Pseudomonas aeruginosa Phosphonoacetaldehyde hydrolase (phnX)

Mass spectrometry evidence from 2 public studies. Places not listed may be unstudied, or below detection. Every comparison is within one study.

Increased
- oxaborole-resistant mutant 5 vs wild type, in Pseudomonas aeruginosa cultured in LB medium to early stationary phase: 2.2-fold (n=4)
- oxaborole-resistant mutant 7 vs wild type, in Pseudomonas aeruginosa cultured in LB medium to early stationary phase: 2.7-fold (n=4)
- oxaborole-resistant mutant 11 vs wild type, in Pseudomonas aeruginosa cultured in LB medium to early stationary phase: 3.2-fold (n=4)
- transition to carbon starvation (immediately after switch) vs 48 h nitrogen starvation, in Pseudomonas aeruginosa UCBPP-PA14 cells in MOPS minimal medium: 1.5-fold (n=4)
- 24 h carbon starvation (after nitrogen starvation) vs 48 h nitrogen starvation, in Pseudomonas aeruginosa UCBPP-PA14 cells in MOPS minimal medium: 3.2-fold (n=4)
- nutrient-replete growth vs 48 h nitrogen starvation, in Pseudomonas aeruginosa UCBPP-PA14 cells in MOPS minimal medium: 4-fold (n=4)